== Staphylococcus aureus rpsD (Small ribosomal subunit protein uS4) ==

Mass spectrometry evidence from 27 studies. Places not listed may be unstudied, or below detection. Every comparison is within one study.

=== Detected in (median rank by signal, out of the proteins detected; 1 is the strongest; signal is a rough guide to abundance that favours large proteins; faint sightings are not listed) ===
  cultured cells — no. 81 of 1300 (22 studies, middle half 31 to 140)

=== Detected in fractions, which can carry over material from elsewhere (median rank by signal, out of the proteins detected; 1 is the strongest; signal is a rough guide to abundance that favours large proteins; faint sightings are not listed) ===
  cultured cells, cytoplasm — no. 64 of 730 (1 study)
  cultured cells, cell surface — no. 84 of 540 (2 studies, 82 to 86)
  cultured cells, culture medium — no. 190 of 990 (2 studies, 170 to 220)
  cultured cells, insoluble fraction — no. 170 of 600 (1 study)

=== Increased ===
  Staphylococcus aureus cultures exposed to acidic DMEM; pknB deletion vs wild type: 1.9× (n=4)
  Staphylococcus aureus USA300 JE2 strains grown in Mueller-Hinton broth; monensin-resistant mutant 2 vs susceptible parent strain: 1.4× (n=2)
  Staphylococcus aureus USA300 JE2 strains grown in Mueller-Hinton broth; monensin-resistant mutant 4 vs susceptible parent strain: 1.4× (n=2)

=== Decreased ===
  Staphylococcus aureus strain BPH2819 cultured cells; pooled human serum (2 h) vs RPMI 1640 medium (2 h): 1.6× (n=6)
  secreted proteins from Staphylococcus aureus USA300 LAC cultures grown in TSB; 6 h vs 3 h of growth: 4.4× (n=4)
  secreted proteins from Staphylococcus aureus USA300 LAC cultures grown in TSB; 16 h vs 3 h of growth: 2.7× (n=4)
  Staphylococcus aureus USA300 JE2 cultures in BHI broth; cefazolin (16 µg/mL) vs untreated: 1.5× (n=3)
  Staphylococcus aureus JE2 (MRSA) cultures grown on agar; growth on bovine serum vs growth on BHI: 1.5× (n=5)